## Danio rerio Ribosome assembly factor mrt4 (mrto4)

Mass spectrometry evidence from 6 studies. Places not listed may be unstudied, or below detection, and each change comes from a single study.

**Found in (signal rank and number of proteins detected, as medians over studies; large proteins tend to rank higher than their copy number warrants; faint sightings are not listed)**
* PAC2 cells: #540 of 6400 (1 study)
* liver: #1200 of 5200 (1 study)
* sperm: #2000 of 4700 (1 study)
* endothelial cells: #1300 of 2000 (1 study)
* larva: #2500 of 6000 (1 study)
* larval trunk: #2900 of 5700 (1 study)

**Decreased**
* day 14 (stationary phase) vs day 8 (exponential phase) — zebrafish PAC2 embryonic cell line cultured cells — 1.7-fold (n=4)
* day 28 (late stationary phase) vs day 4 (early exponential phase) — zebrafish PAC2 embryonic cell line cultured cells — 2.3-fold (n=3)
* day 18 (early stationary phase) vs day 7 (mid-exponential phase) — zebrafish PAC2 embryonic cell line cultured cells — 2.8-fold (n=3)